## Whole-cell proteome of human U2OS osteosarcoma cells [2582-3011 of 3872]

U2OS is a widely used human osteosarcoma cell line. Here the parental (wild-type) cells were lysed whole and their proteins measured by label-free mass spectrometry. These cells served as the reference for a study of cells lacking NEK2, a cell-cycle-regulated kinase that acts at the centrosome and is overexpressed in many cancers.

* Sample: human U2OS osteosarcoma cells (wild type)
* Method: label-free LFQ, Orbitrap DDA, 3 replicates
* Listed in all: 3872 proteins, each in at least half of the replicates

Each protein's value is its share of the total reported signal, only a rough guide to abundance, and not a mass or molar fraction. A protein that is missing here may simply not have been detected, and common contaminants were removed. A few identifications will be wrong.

| Rank | Gene name | Share (ppm) | Detected in |
| --- | --- | --- | --- |
| 2582 | ARFIP1 | 38 | 3/3 |
| 2583 | CHMP5 | 38 | 3/3 |
| 2584 | ARL6IP4 | 38 | 3/3 |
| 2585 | MFN1 | 38 | 3/3 |
| 2586 | RRP7A/RRP7BP | 38 | 3/3 |
| 2587 | SPAG5 | 38 | 3/3 |
| 2588 | ACTR10 | 38 | 3/3 |
| 2589 | DNAJC17 | 38 | 3/3 |
| 2590 | HSPA13 | 37 | 3/3 |
| 2591 | CLPTM1 | 37 | 3/3 |
| 2592 | SDF2L1 | 37 | 3/3 |
| 2593 | TBC1D13 | 37 | 3/3 |
| 2594 | IPO11 | 37 | 3/3 |
| 2595 | LRCH3 | 37 | 3/3 |
| 2596 | PARP4 | 37 | 3/3 |
| 2597 | MRM1 | 37 | 3/3 |
| 2598 | STAT2 | 37 | 3/3 |
| 2599 | TSC22D2 | 37 | 3/3 |
| 2600 | PUM3 | 37 | 3/3 |
| 2601 | CMTR1 | 37 | 3/3 |
| 2602 | DNAJC10 | 37 | 3/3 |
| 2603 | WDR11 | 37 | 3/3 |
| 2604 | IGBP1 | 37 | 3/3 |
| 2605 | CADM4 | 37 | 3/3 |
| 2606 | SPRYD4 | 37 | 3/3 |
| 2607 | DLG1 | 37 | 3/3 |
| 2608 | CD2AP | 37 | 3/3 |
| 2609 | TBL2 | 37 | 3/3 |
| 2610 | CCDC51 | 37 | 3/3 |
| 2611 | MYCBP | 37 | 3/3 |
| 2612 | AAMP | 37 | 3/3 |
| 2613 | VAV2 | 37 | 3/3 |
| 2614 | SNRPC | 37 | 3/3 |
| 2615 | SLC7A1 | 37 | 3/3 |
| 2616 | METTL2A | 37 | 3/3 |
| 2617 | HEATR6 | 37 | 3/3 |
| 2618 | DAGLB | 37 | 3/3 |
| 2619 | STXBP2 | 37 | 3/3 |
| 2620 | KIF15 | 37 | 3/3 |
| 2621 | USP47 | 37 | 3/3 |
| 2622 | SNX17 | 37 | 3/3 |
| 2623 | PIP4K2C | 37 | 3/3 |
| 2624 | FTH1 | 36 | 3/3 |
| 2625 | TIMM13 | 36 | 3/3 |
| 2626 | P3H4 | 36 | 3/3 |
| 2627 | ASPSCR1 | 36 | 3/3 |
| 2628 | OAS3 | 36 | 3/3 |
| 2629 | ARIH1 | 36 | 3/3 |
| 2630 | STAU2 | 36 | 3/3 |
| 2631 | CNOT11 | 36 | 3/3 |
| 2632 | C8orf33 | 36 | 3/3 |
| 2633 | YME1L1 | 36 | 3/3 |
| 2634 | CGGBP1 | 36 | 3/3 |
| 2635 | PEX14 | 36 | 3/3 |
| 2636 | ARID1A | 36 | 3/3 |
| 2637 | THOC1 | 36 | 3/3 |
| 2638 | TRIM32 | 36 | 3/3 |
| 2639 | CRLF3 | 36 | 3/3 |
| 2640 | MRPS31 | 36 | 3/3 |
| 2641 | MRPL18 | 36 | 3/3 |
| 2642 | POLR1D | 36 | 3/3 |
| 2643 | ATP6V1D | 36 | 3/3 |
| 2644 | PSME3IP1 | 36 | 3/3 |
| 2645 | NUDT11/NUDT10/NUDT4B/… | 36 | 3/3 |
| 2646 | SPC24 | 36 | 3/3 |
| 2647 | NTPCR | 35 | 3/3 |
| 2648 | RNF126 | 35 | 3/3 |
| 2649 | PLA2G15 | 35 | 3/3 |
| 2650 | ELP4 | 35 | 3/3 |
| 2651 | TLE3 | 35 | 3/3 |
| 2652 | RAB5B | 35 | 3/3 |
| 2653 | STX12 | 35 | 3/3 |
| 2654 | UTP6 | 35 | 3/3 |
| 2655 | ATP6AP2 | 35 | 3/3 |
| 2656 | SMPD4 | 35 | 3/3 |
| 2657 | CCDC22 | 35 | 3/3 |
| 2658 | VPS16 | 35 | 3/3 |
| 2659 | TNS3 | 35 | 3/3 |
| 2660 | HERC4 | 35 | 3/3 |
| 2661 | STK26/STK25 | 35 | 3/3 |
| 2662 | LRWD1 | 35 | 3/3 |
| 2663 | FCF1 | 35 | 3/3 |
| 2664 | CFDP1 | 35 | 3/3 |
| 2665 | GMDS | 35 | 3/3 |
| 2666 | CD40 | 35 | 3/3 |
| 2667 | UBE2Q1 | 35 | 3/3 |
| 2668 | CDC40 | 35 | 3/3 |
| 2669 | RIOX1 | 35 | 3/3 |
| 2670 | NUP188 | 35 | 3/3 |
| 2671 | UBXN4 | 35 | 3/3 |
| 2672 | DHX40 | 35 | 3/3 |
| 2673 | CLIP1 | 35 | 3/3 |
| 2674 | VPS33B | 35 | 3/3 |
| 2675 | GSK3A | 35 | 3/3 |
| 2676 | DHRS11 | 35 | 3/3 |
| 2677 | STUB1 | 35 | 3/3 |
| 2678 | NTMT1 | 35 | 3/3 |
| 2679 | PIGK | 35 | 3/3 |
| 2680 | ARG2 | 35 | 3/3 |
| 2681 | STXBP3 | 35 | 3/3 |
| 2682 | CKS1B | 35 | 3/3 |
| 2683 | SEL1L | 35 | 3/3 |
| 2684 | EPHA2 | 35 | 3/3 |
| 2685 | NADK2 | 35 | 3/3 |
| 2686 | ECHDC1 | 35 | 3/3 |
| 2687 | WDR70 | 34 | 3/3 |
| 2688 | DDX10 | 34 | 3/3 |
| 2689 | TRA2A | 34 | 3/3 |
| 2690 | HMBS | 34 | 3/3 |
| 2691 | CDC123 | 34 | 3/3 |
| 2692 | GPAT3 | 34 | 3/3 |
| 2693 | ORC3 | 34 | 3/3 |
| 2694 | ERI1 | 34 | 3/3 |
| 2695 | INTS14 | 34 | 3/3 |
| 2696 | TAF6 | 34 | 3/3 |
| 2697 | IDH3G | 34 | 3/3 |
| 2698 | SUPT6H | 34 | 3/3 |
| 2699 | TAP1 | 34 | 3/3 |
| 2700 | BCS1L | 34 | 3/3 |
| 2701 | SKA3 | 34 | 2/3 |
| 2702 | MRPL3 | 34 | 3/3 |
| 2703 | ARHGAP17 | 34 | 3/3 |
| 2704 | ITGA2 | 34 | 3/3 |
| 2705 | SP1 | 34 | 3/3 |
| 2706 | TSTD1 | 34 | 3/3 |
| 2707 | TCAF1 | 34 | 3/3 |
| 2708 | VRK2 | 34 | 3/3 |
| 2709 | NIT2 | 34 | 3/3 |
| 2710 | BTF3L4 | 34 | 3/3 |
| 2711 | COMMD8 | 34 | 3/3 |
| 2712 | UTP14A | 34 | 3/3 |
| 2713 | KNOP1 | 34 | 3/3 |
| 2714 | NSUN5 | 34 | 3/3 |
| 2715 | USP19 | 34 | 3/3 |
| 2716 | CDC20 | 33 | 3/3 |
| 2717 | PPP1R2/PPP1R2B | 33 | 3/3 |
| 2718 | RTF2 | 33 | 3/3 |
| 2719 | UBE2A | 33 | 3/3 |
| 2720 | PPP1R10 | 33 | 3/3 |
| 2721 | ITGAV | 33 | 3/3 |
| 2722 | AGRN | 33 | 3/3 |
| 2723 | EIF2D | 33 | 3/3 |
| 2724 | PAPOLA | 33 | 3/3 |
| 2725 | RAB23 | 33 | 3/3 |
| 2726 | BIRC6 | 33 | 3/3 |
| 2727 | SARS2 | 33 | 3/3 |
| 2728 | PSMG2 | 33 | 3/3 |
| 2729 | DCUN1D5 | 33 | 3/3 |
| 2730 | AFG2A | 33 | 3/3 |
| 2731 | RACGAP1 | 33 | 3/3 |
| 2732 | ATXN7L3B | 33 | 3/3 |
| 2733 | FHL3 | 33 | 3/3 |
| 2734 | SMG8 | 33 | 3/3 |
| 2735 | MIEN1 | 33 | 3/3 |
| 2736 | ACSF2 | 33 | 3/3 |
| 2737 | GPKOW | 33 | 3/3 |
| 2738 | MAP2K3 | 33 | 3/3 |
| 2739 | NEMF | 33 | 3/3 |
| 2740 | RBM10 | 33 | 3/3 |
| 2741 | MED20 | 33 | 3/3 |
| 2742 | MPV17 | 33 | 3/3 |
| 2743 | HMGN4 | 33 | 3/3 |
| 2744 | EED | 33 | 3/3 |
| 2745 | RAB8B | 33 | 3/3 |
| 2746 | TIMM9 | 33 | 3/3 |
| 2747 | CHAMP1 | 33 | 3/3 |
| 2748 | EMC2 | 33 | 3/3 |
| 2749 | TSR2 | 33 | 3/3 |
| 2750 | NDUFB6 | 33 | 3/3 |
| 2751 | KIF20A | 33 | 3/3 |
| 2752 | CNOT7 | 33 | 3/3 |
| 2753 | PPP2R5C | 33 | 3/3 |
| 2754 | PATL1 | 33 | 3/3 |
| 2755 | GOSR2 | 32 | 3/3 |
| 2756 | NDUFS7 | 32 | 3/3 |
| 2757 | ODR4 | 32 | 3/3 |
| 2758 | RRAGC/RRAGD | 32 | 3/3 |
| 2759 | ATP6V1G1 | 32 | 3/3 |
| 2760 | SNF8 | 32 | 3/3 |
| 2761 | VAC14 | 32 | 3/3 |
| 2762 | AURKA | 32 | 3/3 |
| 2763 | PRP4K | 32 | 3/3 |
| 2764 | PVR | 32 | 3/3 |
| 2765 | SHPK | 32 | 3/3 |
| 2766 | USP3 | 32 | 3/3 |
| 2767 | RCC1L | 32 | 3/3 |
| 2768 | PLCH1 | 32 | 3/3 |
| 2769 | ERGIC1 | 32 | 3/3 |
| 2770 | EPM2AIP1 | 32 | 3/3 |
| 2771 | MVD | 32 | 3/3 |
| 2772 | PTGR2 | 32 | 3/3 |
| 2773 | NEFL | 32 | 3/3 |
| 2774 | CEP170 | 32 | 3/3 |
| 2775 | RRP15 | 32 | 3/3 |
| 2776 | WASHC5 | 32 | 3/3 |
| 2777 | TMEM11 | 32 | 3/3 |
| 2778 | PML | 32 | 3/3 |
| 2779 | ANKRD28 | 32 | 3/3 |
| 2780 | EML1 | 32 | 3/3 |
| 2781 | HDHD5 | 32 | 3/3 |
| 2782 | LUC7L | 32 | 3/3 |
| 2783 | MRPL53 | 32 | 3/3 |
| 2784 | YIPF3 | 32 | 3/3 |
| 2785 | NFS1 | 32 | 3/3 |
| 2786 | COX5A | 32 | 3/3 |
| 2787 | SKIC2 | 32 | 3/3 |
| 2788 | YIF1B | 32 | 3/3 |
| 2789 | PSMG3 | 32 | 3/3 |
| 2790 | CRIPT | 32 | 3/3 |
| 2791 | PARP2 | 32 | 3/3 |
| 2792 | CDK7 | 32 | 3/3 |
| 2793 | ARHGEF40 | 31 | 3/3 |
| 2794 | SACM1L | 31 | 3/3 |
| 2795 | MYO6 | 31 | 3/3 |
| 2796 | CUL5 | 31 | 3/3 |
| 2797 | AACS | 31 | 3/3 |
| 2798 | LAGE3 | 31 | 3/3 |
| 2799 | CLPP | 31 | 3/3 |
| 2800 | MRPL48 | 31 | 3/3 |
| 2801 | HMMR | 31 | 3/3 |
| 2802 | DCP1B | 31 | 3/3 |
| 2803 | GIT1 | 31 | 3/3 |
| 2804 | MTFP1 | 31 | 3/3 |
| 2805 | WIPI2 | 31 | 3/3 |
| 2806 | PHAX | 31 | 3/3 |
| 2807 | ALDH5A1 | 31 | 3/3 |
| 2808 | TRIM33 | 31 | 3/3 |
| 2809 | UBE3A | 31 | 3/3 |
| 2810 | ERGIC3 | 31 | 3/3 |
| 2811 | CAP2 | 31 | 3/3 |
| 2812 | GTF3C2 | 31 | 3/3 |
| 2813 | WDR6 | 31 | 3/3 |
| 2814 | TMEM87A | 31 | 3/3 |
| 2815 | DHX36 | 31 | 3/3 |
| 2816 | TRMT5 | 31 | 3/3 |
| 2817 | ORC4 | 31 | 3/3 |
| 2818 | VTI1B | 31 | 3/3 |
| 2819 | TFB1M | 31 | 3/3 |
| 2820 | YTHDF1 | 31 | 3/3 |
| 2821 | TENM3 | 31 | 3/3 |
| 2822 | THG1L | 31 | 3/3 |
| 2823 | ABCB7 | 31 | 3/3 |
| 2824 | PCLAF | 31 | 3/3 |
| 2825 | PIGU | 31 | 3/3 |
| 2826 | CDC26 | 31 | 3/3 |
| 2827 | CCNT1 | 31 | 3/3 |
| 2828 | DR1 | 31 | 3/3 |
| 2829 | NAB2 | 31 | 3/3 |
| 2830 | NDUFAF4 | 31 | 3/3 |
| 2831 | NXT1/NXT2 | 31 | 3/3 |
| 2832 | DTD1 | 31 | 3/3 |
| 2833 | TMA16 | 31 | 3/3 |
| 2834 | IMP4 | 31 | 3/3 |
| 2835 | WDFY1 | 31 | 3/3 |
| 2836 | CIT | 31 | 3/3 |
| 2837 | APIP | 30 | 3/3 |
| 2838 | CC2D1A | 30 | 3/3 |
| 2839 | CHTF18 | 30 | 3/3 |
| 2840 | GLMN | 30 | 3/3 |
| 2841 | KNSTRN | 30 | 3/3 |
| 2842 | SDSL | 30 | 3/3 |
| 2843 | PTPN12 | 30 | 3/3 |
| 2844 | SLC1A4 | 30 | 3/3 |
| 2845 | ANLN | 30 | 3/3 |
| 2846 | HSDL1 | 30 | 3/3 |
| 2847 | PLK1 | 30 | 3/3 |
| 2848 | ANO10 | 30 | 3/3 |
| 2849 | CTR9 | 30 | 3/3 |
| 2850 | ATAD1 | 30 | 3/3 |
| 2851 | FUBP3 | 30 | 3/3 |
| 2852 | XPO4 | 30 | 3/3 |
| 2853 | TMEM70 | 30 | 3/3 |
| 2854 | CPPED1 | 30 | 3/3 |
| 2855 | ACOT9 | 30 | 3/3 |
| 2856 | GNA13 | 30 | 3/3 |
| 2857 | RBM19 | 30 | 3/3 |
| 2858 | SH3KBP1 | 30 | 3/3 |
| 2859 | THOC2 | 30 | 3/3 |
| 2860 | GTF2F2 | 30 | 3/3 |
| 2861 | RBM15 | 30 | 3/3 |
| 2862 | KNTC1 | 30 | 3/3 |
| 2863 | TRANK1 | 30 | 3/3 |
| 2864 | TMTC3 | 30 | 3/3 |
| 2865 | CPT2 | 30 | 3/3 |
| 2866 | TAOK1 | 30 | 3/3 |
| 2867 | SSBP1 | 30 | 3/3 |
| 2868 | GXYLT1 | 30 | 3/3 |
| 2869 | DNAJB2 | 30 | 3/3 |
| 2870 | IFI35 | 30 | 3/3 |
| 2871 | PDCD2L | 29 | 3/3 |
| 2872 | GTF3C3 | 29 | 3/3 |
| 2873 | PDPR | 29 | 3/3 |
| 2874 | SMG7 | 29 | 3/3 |
| 2875 | POLR2D | 29 | 3/3 |
| 2876 | MRPL46 | 29 | 3/3 |
| 2877 | AP2A2 | 29 | 3/3 |
| 2878 | ISOC2 | 29 | 3/3 |
| 2879 | FBXL18 | 29 | 3/3 |
| 2880 | DNTTIP2 | 29 | 3/3 |
| 2881 | MPP2 | 29 | 3/3 |
| 2882 | PPIL2 | 29 | 3/3 |
| 2883 | DNAJC21 | 29 | 3/3 |
| 2884 | WDR46 | 29 | 3/3 |
| 2885 | ACP2 | 29 | 3/3 |
| 2886 | MMP14 | 29 | 3/3 |
| 2887 | RDH14 | 29 | 3/3 |
| 2888 | RRAGA/RRAGB | 29 | 3/3 |
| 2889 | MLF2 | 29 | 3/3 |
| 2890 | XAB2 | 29 | 3/3 |
| 2891 | COX6B1 | 29 | 3/3 |
| 2892 | FDX1 | 29 | 3/3 |
| 2893 | HMCES | 29 | 3/3 |
| 2894 | URM1 | 29 | 3/3 |
| 2895 | SPART | 29 | 3/3 |
| 2896 | PI4K2A | 29 | 3/3 |
| 2897 | CDKN2AIP | 29 | 3/3 |
| 2898 | MEA1 | 29 | 3/3 |
| 2899 | MRPL4 | 29 | 3/3 |
| 2900 | LDAH | 29 | 3/3 |
| 2901 | DDAH1 | 29 | 3/3 |
| 2902 | CASP8 | 29 | 3/3 |
| 2903 | KIFC1 | 29 | 3/3 |
| 2904 | DNAJC11 | 29 | 3/3 |
| 2905 | TBC1D1 | 29 | 3/3 |
| 2906 | TGOLN2 | 29 | 3/3 |
| 2907 | PRR11 | 29 | 3/3 |
| 2908 | GORASP2 | 29 | 3/3 |
| 2909 | SLC30A1 | 29 | 3/3 |
| 2910 | POP1 | 29 | 3/3 |
| 2911 | MTA3 | 29 | 3/3 |
| 2912 | ANKFY1 | 29 | 3/3 |
| 2913 | CHMP4A | 29 | 3/3 |
| 2914 | PRDX4 | 29 | 3/3 |
| 2915 | SEC16A | 29 | 3/3 |
| 2916 | BLOC1S2 | 29 | 3/3 |
| 2917 | PTPN2 | 29 | 3/3 |
| 2918 | CDK6 | 28 | 3/3 |
| 2919 | NENF | 28 | 3/3 |
| 2920 | URB1 | 28 | 3/3 |
| 2921 | DHRS4/DHRS4L1 | 28 | 3/3 |
| 2922 | XRCC1 | 28 | 3/3 |
| 2923 | TJP2 | 28 | 3/3 |
| 2924 | ANAPC4 | 28 | 3/3 |
| 2925 | MED24 | 28 | 3/3 |
| 2926 | SPATS2 | 28 | 3/3 |
| 2927 | PLSCR1 | 28 | 3/3 |
| 2928 | RB1 | 28 | 3/3 |
| 2929 | COX7A2L | 28 | 3/3 |
| 2930 | HTATIP2 | 28 | 3/3 |
| 2931 | CHMP7 | 28 | 3/3 |
| 2932 | NHP2 | 28 | 3/3 |
| 2933 | LRRFIP2 | 28 | 3/3 |
| 2934 | PHF6 | 28 | 3/3 |
| 2935 | WDR74 | 28 | 3/3 |
| 2936 | SMAD9 | 28 | 3/3 |
| 2937 | SETD3 | 28 | 3/3 |
| 2938 | NUFIP2 | 28 | 3/3 |
| 2939 | POGZ | 28 | 3/3 |
| 2940 | C8orf82 | 28 | 3/3 |
| 2941 | TJP1 | 28 | 3/3 |
| 2942 | NAPG | 28 | 3/3 |
| 2943 | KYAT3 | 28 | 3/3 |
| 2944 | UBR1 | 28 | 3/3 |
| 2945 | DHX38 | 28 | 3/3 |
| 2946 | SH3PXD2B | 28 | 3/3 |
| 2947 | SNX27 | 28 | 3/3 |
| 2948 | FNDC3B | 28 | 3/3 |
| 2949 | SKP2 | 28 | 3/3 |
| 2950 | ORC5 | 28 | 3/3 |
| 2951 | DBR1 | 28 | 3/3 |
| 2952 | SLC5A3 | 28 | 3/3 |
| 2953 | OR2Z1 | 28 | 3/3 |
| 2954 | MED17 | 28 | 3/3 |
| 2955 | WNK1 | 28 | 3/3 |
| 2956 | ZNF428 | 28 | 3/3 |
| 2957 | WDR26 | 28 | 3/3 |
| 2958 | BCAT2 | 27 | 3/3 |
| 2959 | SF3B5 | 27 | 3/3 |
| 2960 | ARMC8 | 27 | 3/3 |
| 2961 | CEP55 | 27 | 3/3 |
| 2962 | TLK2 | 27 | 3/3 |
| 2963 | ANXA3 | 27 | 3/3 |
| 2964 | ECI2 | 27 | 3/3 |
| 2965 | LIPA | 27 | 3/3 |
| 2966 | EXOC5 | 27 | 3/3 |
| 2967 | FBXO2 | 27 | 3/3 |
| 2968 | NUCB1 | 27 | 3/3 |
| 2969 | HCCS | 27 | 3/3 |
| 2970 | GATD1 | 27 | 3/3 |
| 2971 | TMT1B | 27 | 3/3 |
| 2972 | EMC8 | 27 | 3/3 |
| 2973 | SLC2A3/SLC2A14 | 27 | 3/3 |
| 2974 | DNTTIP1 | 27 | 2/3 |
| 2975 | CHAF1B | 27 | 3/3 |
| 2976 | MAP4K4/MINK1/TNIK | 27 | 3/3 |
| 2977 | SUN2 | 27 | 3/3 |
| 2978 | MYEF2 | 27 | 3/3 |
| 2979 | TSEN15 | 27 | 3/3 |
| 2980 | RNF2 | 27 | 3/3 |
| 2981 | TNPO2 | 27 | 3/3 |
| 2982 | SDCBP | 27 | 3/3 |
| 2983 | CHCHD1 | 27 | 3/3 |
| 2984 | EXOC2 | 27 | 3/3 |
| 2985 | GRWD1 | 27 | 3/3 |
| 2986 | HS2ST1 | 27 | 3/3 |
| 2987 | SPARC | 27 | 3/3 |
| 2988 | MGME1 | 27 | 3/3 |
| 2989 | NAA40 | 27 | 3/3 |
| 2990 | SMARCD1 | 27 | 3/3 |
| 2991 | DHX8 | 27 | 3/3 |
| 2992 | COA3 | 27 | 3/3 |
| 2993 | TARS2 | 27 | 3/3 |
| 2994 | GLYR1 | 27 | 3/3 |
| 2995 | PDIA5 | 27 | 3/3 |
| 2996 | PDHX | 27 | 3/3 |
| 2997 | RWDD1 | 27 | 3/3 |
| 2998 | LEMD2 | 27 | 3/3 |
| 2999 | EXOC8 | 27 | 3/3 |
| 3000 | FMR1 | 27 | 3/3 |
| 3001 | AGO2 | 26 | 3/3 |
| 3002 | SREK1 | 26 | 3/3 |
| 3003 | SCYL1 | 26 | 3/3 |
| 3004 | MPC2 | 26 | 3/3 |
| 3005 | BAG1 | 26 | 3/3 |
| 3006 | DCTN6 | 26 | 3/3 |
| 3007 | IRF2BP2 | 26 | 3/3 |
| 3008 | DHX16 | 26 | 3/3 |
| 3009 | CCDC12 | 26 | 3/3 |
| 3010 | BIN1 | 26 | 3/3 |
| 3011 | STAG2 | 26 | 3/3 |